microtubule-associated protein, RP/EB family, member 2 (MAPRE2), Equus caballus

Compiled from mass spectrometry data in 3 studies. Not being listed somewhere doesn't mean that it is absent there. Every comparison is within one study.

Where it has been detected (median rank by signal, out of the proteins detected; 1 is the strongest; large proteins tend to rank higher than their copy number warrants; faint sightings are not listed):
left ventricle; no. 760 of 4500 (1 study)
right ventricle; no. 790 of 4600 (1 study)
right atrium; no. 920 of 4800 (1 study)
left atrium; no. 1400 of 3800 (2 studies, 800 to 2100)
superficial digital flexor tendon; no. 2100 of 4600 (1 study)
common digital extensor tendon; no. 2200 of 3800 (1 study)
deep digital flexor tendon; no. 2400 of 3900 (1 study)